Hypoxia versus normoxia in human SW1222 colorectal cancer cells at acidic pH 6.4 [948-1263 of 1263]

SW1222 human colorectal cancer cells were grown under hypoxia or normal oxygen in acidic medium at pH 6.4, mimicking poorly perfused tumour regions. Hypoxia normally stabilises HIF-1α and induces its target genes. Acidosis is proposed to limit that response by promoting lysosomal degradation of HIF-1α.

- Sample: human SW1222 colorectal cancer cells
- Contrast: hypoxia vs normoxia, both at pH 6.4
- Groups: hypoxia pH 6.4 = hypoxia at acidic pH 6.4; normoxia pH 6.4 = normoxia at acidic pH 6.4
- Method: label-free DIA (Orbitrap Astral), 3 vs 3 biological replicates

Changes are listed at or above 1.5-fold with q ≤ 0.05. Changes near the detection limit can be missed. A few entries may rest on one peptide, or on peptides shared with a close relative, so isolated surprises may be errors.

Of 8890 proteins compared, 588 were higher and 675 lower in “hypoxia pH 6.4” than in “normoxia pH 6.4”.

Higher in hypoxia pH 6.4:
- Ras-related protein Rab-22A (RAB22A); 1.7×, q=0.05
- Plasma membrane calcium-transporting ATPase 4 (ATP2B4); 1.7×, q=0.04
- Ras-related protein Rab-2A (RAB2A); 1.7×, q=0.03
- Mitogen-activated protein kinase 3 (MAPK3); 1.7×, q=0.01
- Pleckstrin homology domain-containing family A member 2 (PLEKHA2); 1.7×, q=0.04
- Amine oxidase [copper-containing] 3 (AOC3); 1.7×, q=0.02
- Protein transport protein Sec24A (SEC24A); 1.7×, q=0.02
- 14-3-3 protein sigma (SFN); 1.7×, q=0.01
- Immunoglobulin lambda-like polypeptide 5 (IGLL5); 1.7×, q=0.02
- Keratin, type I cytoskeletal 19 (KRT19); 1.6×, q=0.008
- Acyl-CoA dehydrogenase family member 10 (ACAD10); 1.6×, q=0.02
- Uncharacterized protein CXorf38 (CXorf38); 1.6×, q=0.03
- Collagen alpha-1(III) chain (COL3A1); 1.6×, q=0.04
- Glycogen phosphorylase, brain form (PYGB); 1.6×, q=0.02
- Unconventional myosin-Ie (MYO1E); 1.6×, q=0.02
- Transmembrane emp24 domain-containing protein 9 (TMED9); 1.6×, q=0.02
- 2-methoxy-6-polyprenyl-1,4-benzoquinol methylase, mitochondrial (COQ5); 1.6×, q=0.04
- DnaJ homolog subfamily B member 2 (DNAJB2); 1.6×, q=0.04
- UDP-galactose translocator (SLC35A2); 1.6×, q=0.05
- Lysophospholipid acyltransferase LPCAT4 (LPCAT4); 1.6×, q=0.04
- Glypican-1 (GPC1); 1.6×, q=0.04
- Ezrin (EZR); 1.6×, q=0.02
- Desmocollin-2 (DSC2); 1.6×, q=0.02
- Very long chain fatty acid elongase 1 (ELOVL1); 1.6×, q=0.01
- Serine--tRNA ligase, cytoplasmic (SARS1); 1.6×, q=0.04
- Phosphoacetylglucosamine mutase (PGM3); 1.6×, q=0.03
- Flavin reductase (NADPH) (BLVRB); 1.6×, q=0.03
- Interleukin-1 receptor type 2 (IL1R2); 1.6×, q=0.02
- Ubiquitin carboxyl-terminal hydrolase MINDY-1 (MINDY1); 1.6×, q=0.03
- Disco-interacting protein 2 homolog B (DIP2B); 1.6×, q=0.04
- mRNA cap guanine-N(7) methyltransferase (RNMT); 1.6×, q=0.03
- Coatomer subunit epsilon (COPE); 1.6×, q=0.03
- Annexin A2 (ANXA2); 1.6×, q=0.008
- Golgi resident protein GCP60 (ACBD3); 1.6×, q=0.02
- Calpain small subunit 1 (CAPNS1); 1.6×, q=0.03
- UDP-glucuronosyltransferase 1A6 (UGT1A6); 1.6×, q=0.05
- Clusterin (CLU); 1.6×, q=0.02
- Headcase protein homolog (HECA); 1.6×, q=0.05
- 1-phosphatidylinositol 4,5-bisphosphate phosphodiesterase delta-1 (PLCD1); 1.6×, q=0.02
- Diphosphoinositol polyphosphate phosphohydrolase 2 (NUDT4); 1.6×, q=0.02
- B-cell lymphoma/leukemia 10 (BCL10); 1.6×, q=0.02
- Testin (TES); 1.6×, q=0.04
- Required for meiotic nuclear division protein 1 homolog (RMND1); 1.6×, q=0.05
- Glycosyltransferase 8 domain-containing protein 1 (GLT8D1); 1.6×, q=0.03
- Equilibrative nucleoside transporter 3 (SLC29A3); 1.6×, q=0.04
- Acyl carrier protein, mitochondrial (NDUFAB1); 1.6×, q=0.03
- Nuclear factor NF-kappa-B p100 subunit (NFKB2); 1.6×, q=0.02
- Plectin (PLEC); 1.6×, q=0.01
- Synaptogyrin-2 (SYNGR2); 1.6×, q=0.04
- Ral guanine nucleotide dissociation stimulator-like 2 (RGL2); 1.6×, q=0.02
- Cathepsin B (CTSB); 1.6×, q=0.02
- Fibronectin type III domain-containing protein 3B (FNDC3B); 1.6×, q=0.05
- Protein O-GlcNAcase (OGA); 1.6×, q=0.05
- Serine/threonine-protein kinase ULK1 (ULK1); 1.6×, q=0.04
- Isochorismatase domain-containing protein 2 (ISOC2); 1.6×, q=0.04
- 3-oxoacyl-[acyl-carrier-protein] synthase, mitochondrial (OXSM); 1.6×, q=0.01
- Tyrosine-protein kinase FRK (FRK); 1.6×, q=0.02
- Leucine-rich repeat-containing protein 1 (LRRC1); 1.6×, q=0.03
- N-acylneuraminate cytidylyltransferase (CMAS); 1.6×, q=0.02
- Disks large-associated protein 4 (DLGAP4); 1.6×, q=0.02
- E3 UFM1-protein ligase 1 (UFL1); 1.6×, q=0.05
- Coatomer subunit delta (ARCN1); 1.6×, q=0.02
- Beta-1,4-mannosyl-glycoprotein 4-beta-N-acetylglucosaminyltransferase (MGAT3); 1.6×, q=0.05
- Aspartyl/asparaginyl beta-hydroxylase (ASPH); 1.6×, q=0.03
- WD repeat and FYVE domain-containing protein 1 (WDFY1); 1.6×, q=0.05
- Atlastin-1 (ATL1); 1.6×, q=0.02
- Periostin (POSTN); 1.6×, q=0.04
- Lumican (LUM); 1.6×, q=0.01
- Semaphorin-5A (SEMA5A); 1.6×, q=0.03
- Syndecan-4 (SDC4); 1.6×, q=0.01
- 2-hydroxyacyl-CoA lyase 2 (ILVBL); 1.6×, q=0.03
- Actin-related protein 2/3 complex subunit 1A (ARPC1A); 1.6×, q=0.03
- Junction plakoglobin (JUP); 1.6×, q=0.02
- Aldehyde dehydrogenase family 3 member A2 (ALDH3A2); 1.6×, q=0.04
- Solute carrier family 12 member 4 (SLC12A4); 1.6×, q=0.03
- Ras-related protein Rab-5A (RAB5A); 1.6×, q=0.02
- Thrombospondin-4 (THBS4); 1.5×, q=0.03
- Transcription factor MafG (MAFG); 1.5×, q=0.04
- Collagen alpha-1(I) chain (COL1A1); 1.5×, q=0.02
- Glycosaminoglycan xylosylkinase (FAM20B); 1.5×, q=0.04
- Glutamate--cysteine ligase catalytic subunit (GCLC); 1.5×, q=0.02
- Haloacid dehalogenase-like hydrolase domain-containing protein 3 (HDHD3); 1.5×, q=0.03
- Thioredoxin-dependent peroxide reductase, mitochondrial (PRDX3); 1.5×, q=0.04
- Proline dehydrogenase 1, mitochondrial (PRODH); 1.5×, q=0.04
- Galactose mutarotase (GALM); 1.5×, q=0.03
- Microtubule-associated protein 1S (MAP1S); 1.5×, q=0.03
- Ras-related protein Rab-6C (RAB6C); 1.5×, q=0.02
- Glutamine--fructose-6-phosphate aminotransferase [isomerizing] 1 (GFPT1); 1.5×, q=0.04
- Endoplasmic reticulum lectin 1 (ERLEC1); 1.5×, q=0.02
- Long-chain-fatty-acid--CoA ligase 1 (ACSL1); 1.5×, q=0.03
- Tetratricopeptide repeat protein 9A (TTC9); 1.5×, q=0.01
- AP-1 complex subunit mu-1 (AP1M1); 1.5×, q=0.05
- Superoxide dismutase [Cu-Zn] (SOD1); 1.5×, q=0.04
- Ras GTPase-activating-like protein IQGAP1 (IQGAP1); 1.5×, q=0.03
- Annexin A1 (ANXA1); 1.5×, q=0.01
- Coatomer subunit alpha (COPA); 1.5×, q=0.04
- Acyl-coenzyme A thioesterase 13 (ACOT13); 1.5×, q=0.02
- UTP--glucose-1-phosphate uridylyltransferase (UGP2); 1.5×, q=0.02
- Tuftelin (TUFT1); 1.5×, q=0.04
- Glycerol-3-phosphate dehydrogenase, mitochondrial (GPD2); 1.5×, q=0.03
- Alpha-(1,6)-fucosyltransferase (FUT8); 1.5×, q=0.03
- Phytanoyl-CoA dioxygenase, peroxisomal (PHYH); 1.5×, q=0.05
- High mobility group protein HMG-I/HMG-Y (HMGA1); 1.5×, q=0.04
- Annexin A3 (ANXA3); 1.5×, q=0.02
- SH3 domain-binding glutamic acid-rich-like protein 2 (SH3BGRL2); 1.5×, q=0.02
- RNA demethylase ALKBH5 (ALKBH5); 1.5×, q=0.04
- Ergosterol biosynthetic protein 28 homolog (ERG28); 1.5×, q=0.02
- PRA1 family protein 3 (ARL6IP5); 1.5×, q=0.04
- Copper-transporting ATPase 1 (ATP7A); 1.5×, q=0.02
- Medium-chain acyl-CoA ligase ACSF2, mitochondrial (ACSF2); 1.5×, q=0.03
- Sulfide:quinone oxidoreductase, mitochondrial (SQOR); 1.5×, q=0.01
- Dual specificity protein phosphatase 3 (DUSP3); 1.5×, q=0.02
- Iron-sulfur cluster assembly factor IBA57, mitochondrial (IBA57); 1.5×, q=0.05
- Tumor susceptibility gene 101 protein (TSG101); 1.5×, q=0.05
- Neutral alpha-glucosidase AB (GANAB); 1.5×, q=0.02

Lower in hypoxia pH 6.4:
- DNA repair protein RAD51 homolog 3 (RAD51C); 1.9×, q=0.03
- Cyclic AMP-dependent transcription factor ATF-6 alpha (ATF6); 1.9×, q=0.04
- CCHC-type zinc finger nucleic acid binding protein (CNBP); 1.9×, q=0.03
- Helicase-like transcription factor (HLTF); 1.9×, q=0.01
- Metal cation symporter ZIP14 (SLC39A14); 1.9×, q=0.03
- Nonsense-mediated mRNA decay factor SMG9 (SMG9); 1.9×, q=0.04
- Transcription factor IIIB 90 kDa subunit (BRF1); 1.9×, q=0.01
- Coiled-coil domain-containing protein 77 (CCDC77); 1.9×, q=0.04
- Nitric oxide-associated protein 1 (NOA1); 1.9×, q=0.009
- Tyrosine-protein kinase Mer (MERTK); 1.9×, q=0.03
- N-alpha-acetyltransferase 40 (NAA40); 1.9×, q=0.02
- Protein FAM76A (FAM76A); 1.9×, q=0.01
- Bromodomain adjacent to zinc finger domain protein 1A (BAZ1A); 1.9×, q=0.007
- Zinc finger and BTB domain-containing protein 9 (ZBTB9); 1.9×, q=0.03
- Peptidyl-tRNA hydrolase (PTRH1); 1.9×, q=0.02
- Centromere protein U (CENPU); 1.9×, q=0.04
- Tetratricopeptide repeat protein 17 (TTC17); 1.9×, q=0.02
- Protein regulator of cytokinesis 1 (PRC1); 1.9×, q=0.005
- Centromere protein H (CENPH); 1.9×, q=0.03
- Tetratricopeptide repeat protein 12 (TTC12); 1.9×, q=0.03
- Cytospin-A (SPECC1L); 1.9×, q=0.03
- Guanine nucleotide exchange factor for Rab-3A (RAB3IL1); 1.9×, q=0.05
- Glypican-4 (GPC4); 1.9×, q=0.02
- DNA polymerase alpha subunit B (POLA2); 1.9×, q=0.009
- rRNA methyltransferase 2, mitochondrial (MRM2); 1.9×, q=0.01
- Aryl hydrocarbon receptor (AHR); 1.9×, q=0.007
- Transcription termination factor 2 (TTF2); 1.9×, q=0.004
- Protein ECT2 (ECT2); 1.9×, q=0.009
- Mitogen-activated protein kinase kinase kinase 5 (MAP3K5); 1.9×, q=0.04
- Ankyrin repeat domain-containing protein 17 (ANKRD17); 1.8×, q=0.009
- Kinetochore protein Spc25 (SPC25); 1.8×, q=0.03
- Armadillo repeat-containing protein 5 (ARMC5); 1.8×, q=0.05
- NADPH-dependent diflavin oxidoreductase 1 (NDOR1); 1.8×, q=0.008
- Lethal(3)malignant brain tumor-like protein 3 (L3MBTL3); 1.8×, q=0.02
- Golgin subfamily A member 1 (GOLGA1); 1.8×, q=0.04
- SRSF protein kinase 1 (SRPK1); 1.8×, q=0.009
- Transcription initiation factor TFIID subunit 12 (TAF12); 1.8×, q=0.05
- G1/S-specific cyclin-D1 (CCND1); 1.8×, q=0.03
- SKA complex subunit 1 (SKA1); 1.8×, q=0.01
- DNA primase large subunit (PRIM2); 1.8×, q=0.01
- DNA polymerase delta subunit 3 (POLD3); 1.8×, q=0.03
- Citron Rho-interacting kinase (CIT); 1.8×, q=0.01
- MIF4G domain-containing protein (MIF4GD); 1.8×, q=0.04
- Sequestosome-1 (SQSTM1); 1.8×, q=0.05
- E3 ubiquitin-protein ligase E3D (UBE3D); 1.8×, q=0.04
- Cyclin-dependent kinase 6 (CDK6); 1.8×, q=0.02
- CDK5 regulatory subunit-associated protein 2 (CDK5RAP2); 1.8×, q=0.02
- Katanin-interacting protein (KATNIP); 1.8×, q=0.04
- tRNA-splicing endonuclease subunit Sen54 (TSEN54); 1.8×, q=0.02
- Caprin-1 (CAPRIN1); 1.8×, q=0.04
- StAR-related lipid transfer protein 7, mitochondrial (STARD7); 1.8×, q=0.009
- Serine/threonine-protein kinase Nek2 (NEK2); 1.8×, q=0.05
- Inositol-pentakisphosphate 2-kinase (IPPK); 1.8×, q=0.02
- WD repeat and HMG-box DNA-binding protein 1 (WDHD1); 1.8×, q=0.007
- GPN-loop GTPase 3 (GPN3); 1.8×, q=0.008
- Erythroid differentiation-related factor 1 (EDRF1); 1.8×, q=0.02
- Autophagy-related protein 2 homolog B (ATG2B); 1.8×, q=0.03
- Rho family-interacting cell polarization regulator 1 (RIPOR1); 1.8×, q=0.008
- DNA topoisomerase I, mitochondrial (TOP1MT); 1.8×, q=0.03
- Glycogenin-1 (GYG1); 1.8×, q=0.02
- Zinc finger protein 280D (ZNF280D); 1.8×, q=0.04
- Arsenite methyltransferase (AS3MT); 1.8×, q=0.04
- Nucleus accumbens-associated protein 2 (NACC2); 1.8×, q=0.03
- FH1/FH2 domain-containing protein 1 (FHOD1); 1.8×, q=0.02
- KAT8 regulatory NSL complex subunit 3 (KANSL3); 1.8×, q=0.03
- Chromodomain-helicase-DNA-binding protein 8 (CHD8); 1.8×, q=0.02
- F-box DNA helicase 1 (FBH1); 1.8×, q=0.04
- DNA-directed RNA polymerase I subunit RPA1 (POLR1A); 1.8×, q=0.006
- DNA-directed RNA polymerase II subunit RPB3 (POLR2C); 1.8×, q=0.04
- Anillin (ANLN); 1.8×, q=0.02
- Prolyl endopeptidase-like (PREPL); 1.8×, q=0.02
- Peroxisomal targeting signal 1 receptor (PEX5); 1.8×, q=0.04
- RNA/RNP complex-1-interacting phosphatase (DUSP11); 1.8×, q=0.03
- Protease-associated domain-containing protein 1 (PRADC1); 1.8×, q=0.05
- ATP-dependent RNA helicase DHX8 (DHX8); 1.8×, q=0.01
- RB1-inducible coiled-coil protein 1 (RB1CC1); 1.7×, q=0.01
- Putative E3 ubiquitin-protein ligase UBR7 (UBR7); 1.7×, q=0.02
- Disabled homolog 2 (DAB2); 1.7×, q=0.03
- THAP domain-containing protein 11 (THAP11); 1.7×, q=0.01
- Probable ATP-dependent RNA helicase DDX43 (DDX43); 1.7×, q=0.01
- Terminal nucleotidyltransferase 4B (TENT4B); 1.7×, q=0.03
- Synaptotagmin-like protein 2 (SYTL2); 1.7×, q=0.02
- Ubiquitin-conjugating enzyme E2 B (UBE2B); 1.7×, q=0.05
- Spermatogenesis-associated serine-rich protein 2 (SPATS2); 1.7×, q=0.02
- Folylpolyglutamate synthase, mitochondrial (FPGS); 1.7×, q=0.02
- Surfeit locus protein 2 (SURF2); 1.7×, q=0.03
- Neuronal cell adhesion molecule (NRCAM); 1.7×, q=0.03
- Cell division control protein 45 homolog (CDC45); 1.7×, q=0.03
- Sorting nexin-17 (SNX17); 1.7×, q=0.05
- DNA-binding protein REPIN1 (REPIN1); 1.7×, q=0.05
- Nucleosome assembly protein 1-like 1 (NAP1L1); 1.7×, q=0.03
- A-kinase anchor protein 11 (AKAP11); 1.7×, q=0.03
- Regulator of G-protein signaling 3 (RGS3); 1.7×, q=0.02
- Interferon regulatory factor 2-binding protein 1 (IRF2BP1); 1.7×, q=0.03
- E3 ubiquitin-protein ligase DTX3L (DTX3L); 1.7×, q=0.01
- Ras GTPase-activating protein-binding protein 1 (G3BP1); 1.7×, q=0.03
- Protein FAM83D (FAM83D); 1.7×, q=0.03
- DNA ligase 1 (LIG1); 1.7×, q=0.009
- Centrosomal protein of 290 kDa (CEP290); 1.7×, q=0.04
- Condensin complex subunit 2 (NCAPH); 1.7×, q=0.01
- Protein prenyltransferase alpha subunit repeat-containing protein 1 (PTAR1); 1.7×, q=0.02
- Zinc finger protein 77 (ZNF77); 1.7×, q=0.04
- Tumor protein D53 (TPD52L1); 1.7×, q=0.03
- SRA stem-loop-interacting RNA-binding protein, mitochondrial (SLIRP); 1.7×, q=0.03
- HEAT repeat-containing protein 3 (HEATR3); 1.7×, q=0.01
- Double-stranded RNA-binding protein Staufen homolog 2 (STAU2); 1.7×, q=0.02
- Terminal nucleotidyltransferase 4A (TENT4A); 1.7×, q=0.04
- Golgi-associated PDZ and coiled-coil motif-containing protein (GOPC); 1.7×, q=0.01
- Pentatricopeptide repeat-containing protein 1, mitochondrial (PTCD1); 1.7×, q=0.03
- Probable ribosome biogenesis protein RLP24 (RSL24D1); 1.7×, q=0.02
- Histone-lysine N-methyltransferase NSD3 (NSD3); 1.7×, q=0.05
- Zinc finger protein 3 (ZNF3); 1.7×, q=0.05
- Ubiquitin-conjugating enzyme E2 H (UBE2H); 1.7×, q=0.01
- Pericentrin (PCNT); 1.7×, q=0.05
- YTH domain-containing family protein 2 (YTHDF2); 1.7×, q=0.01
- Progesterone-induced-blocking factor 1 (PIBF1); 1.7×, q=0.03
- Integrator complex assembly factor WDR73 (WDR73); 1.7×, q=0.04
- Stromal interaction molecule 2 (STIM2); 1.7×, q=0.04
- HAUS augmin-like complex subunit 8 (HAUS8); 1.7×, q=0.01
- Protein sel-1 homolog 3 (SEL1L3); 1.7×, q=0.02
- RNA-binding protein NOB1 (NOB1); 1.7×, q=0.03
- Calcium/calmodulin-dependent protein kinase kinase 1 (CAMKK1); 1.7×, q=0.04
- ATP-dependent RNA helicase DDX54 (DDX54); 1.7×, q=0.009
- Ribosomal protein uL30-like (RPL7L1); 1.7×, q=0.01
- Heparan-sulfate 6-O-sulfotransferase 2 (HS6ST2); 1.7×, q=0.03
- Protein mono-ADP-ribosyltransferase PARP12 (PARP12); 1.7×, q=0.04
- DNA replication complex GINS protein SLD5 (GINS4); 1.7×, q=0.02
- BMP-2-inducible protein kinase (BMP2K); 1.7×, q=0.04
- Kinetochore-associated protein DSN1 homolog (DSN1); 1.7×, q=0.03
- Pre-mRNA-splicing factor SLU7 (SLU7); 1.7×, q=0.04
- HAUS augmin-like complex subunit 6 (HAUS6); 1.7×, q=0.03
- Kinase D-interacting substrate of 220 kDa (KIDINS220); 1.7×, q=0.02
- Chloride channel protein 2 (CLCN2); 1.7×, q=0.04
- Serine/threonine-protein kinase Nek3 (NEK3); 1.6×, q=0.02
- Nuclear protein AMMECR1 (AMMECR1); 1.6×, q=0.03
- Excitatory amino acid transporter 1 (SLC1A3); 1.6×, q=0.05
- Polycomb protein SUZ12 (SUZ12); 1.6×, q=0.02
- Zinc finger HIT domain-containing protein 2 (ZNHIT2); 1.6×, q=0.03
- GPN-loop GTPase 1 (GPN1); 1.6×, q=0.03
- E3 ubiquitin-protein ligase MSL2 (MSL2); 1.6×, q=0.05
- DnaJ homolog subfamily A member 1 (DNAJA1); 1.6×, q=0.01
- Telomeric repeat-binding factor 1 (TERF1); 1.6×, q=0.05
- Zinc finger CCCH domain-containing protein 8 (ZC3H8); 1.6×, q=0.03
- DNA polymerase epsilon catalytic subunit A (POLE); 1.6×, q=0.02
- Bromodomain-containing protein 8 (BRD8); 1.6×, q=0.03
- PAX-interacting protein 1 (PAXIP1); 1.6×, q=0.02
- E3 SUMO-protein ligase NSE2 (NSMCE2); 1.6×, q=0.04
- Cold shock domain-containing protein E1 (CSDE1); 1.6×, q=0.01
- von Hippel-Lindau disease tumor suppressor (VHL); 1.6×, q=0.05
- Protein CIP2A (CIP2A); 1.6×, q=0.01
- Sortilin (SORT1); 1.6×, q=0.03
- Membrane-bound transcription factor site-1 protease (MBTPS1); 1.6×, q=0.04
- Chromodomain-helicase-DNA-binding protein 1 (CHD1); 1.6×, q=0.03
- tRNA (cytosine(72)-C(5))-methyltransferase NSUN6 (NSUN6); 1.6×, q=0.01
- tRNA-dihydrouridine(20) synthase [NAD(P)+]-like (DUS2); 1.6×, q=0.02
- Dystrophin (DMD); 1.6×, q=0.04
- Coiled-coil domain-containing protein 97 (CCDC97); 1.6×, q=0.04
- Transcription initiation factor TFIID subunit 9 (TAF9); 1.6×, q=0.03
- Surfeit locus protein 6 (SURF6); 1.6×, q=0.04
- Snurportin-1 (SNUPN); 1.6×, q=0.05
- Tetratricopeptide repeat protein 13 (TTC13); 1.6×, q=0.04
- Translation initiation factor eIF2 assembly protein (CDC123); 1.6×, q=0.02
- Rac GTPase-activating protein 1 (RACGAP1); 1.6×, q=0.04
- DNA-directed RNA polymerases I and III subunit RPAC1 (POLR1C); 1.6×, q=0.04
- Probable rRNA-processing protein EBP2 (EBNA1BP2); 1.6×, q=0.02
- tRNA N(3)-cytidine methyltransferase METTL2B (METTL2B); 1.6×, q=0.03
- Carbohydrate sulfotransferase 13 (CHST13); 1.6×, q=0.05
- Structural maintenance of chromosomes protein 4 (SMC4); 1.6×, q=0.02
- Regulator of G-protein signaling 10 (RGS10); 1.6×, q=0.04
- Cystatin-SN (CST1); 1.6×, q=0.05
- Pseudouridylate synthase TRUB1 (TRUB1); 1.6×, q=0.03
- E3 ubiquitin ligase TRAF3IP2 (TRAF3IP2); 1.6×, q=0.04
- Chromosome transmission fidelity protein 18 homolog (CHTF18); 1.6×, q=0.04
- Zinc finger MIZ domain-containing protein 2 (ZMIZ2); 1.6×, q=0.03
- Alpha-taxilin (TXLNA); 1.6×, q=0.03
- Serine/threonine-protein kinase RIO1 (RIOK1); 1.6×, q=0.03
- RNA polymerase I-specific transcription initiation factor RRN3 (RRN3); 1.5×, q=0.04
- POZ-, AT hook-, and zinc finger-containing protein 1 (PATZ1); 1.5×, q=0.03
- Endothelial protein C receptor (PROCR); 1.5×, q=0.03
- Protein ENL (MLLT1); 1.5×, q=0.04
- Glutamyl-tRNA(Gln) amidotransferase subunit A, mitochondrial (QRSL1); 1.5×, q=0.03
- DNA topoisomerase 3-alpha (TOP3A); 1.5×, q=0.04
- Testis-expressed protein 264 (TEX264); 1.5×, q=0.02
- Centrosomal protein of 192 kDa (CEP192); 1.5×, q=0.03
- UPF0415 protein C7orf25 (C7orf25); 1.5×, q=0.04
- GTPase Era, mitochondrial (ERAL1); 1.5×, q=0.02
- Tyrosine-protein phosphatase non-receptor type 13 (PTPN13); 1.5×, q=0.03
- Chromodomain-helicase-DNA-binding protein 7 (CHD7); 1.5×, q=0.02
- Tetratricopeptide repeat protein 4 (TTC4); 1.5×, q=0.05
- Dual specificity protein kinase TTK (TTK); 1.5×, q=0.03
- Protein zwilch homolog (ZWILCH); 1.5×, q=0.02
- TELO2-interacting protein 2 (TTI2); 1.5×, q=0.04
- Poly(ADP-ribose) glycohydrolase (PARG); 1.5×, q=0.03
- Histone-binding protein RBBP7 (RBBP7); 1.5×, q=0.03
- Muskelin (MKLN1); 1.5×, q=0.03
- Mitochondrial tRNA methylthiotransferase CDK5RAP1 (CDK5RAP1); 1.5×, q=0.02
- Kinesin-like protein KIF21A (KIF21A); 1.5×, q=0.04
- NADH dehydrogenase [ubiquinone] 1 beta subcomplex subunit 6 (NDUFB6); 1.5×, q=0.03
- Cyclin-dependent kinase 1 (CDK1); 1.5×, q=0.03
- S-adenosylmethionine synthase isoform type-2 (MAT2A); 1.5×, q=0.01
- 1-phosphatidylinositol 4,5-bisphosphate phosphodiesterase gamma-1 (PLCG1); 1.5×, q=0.04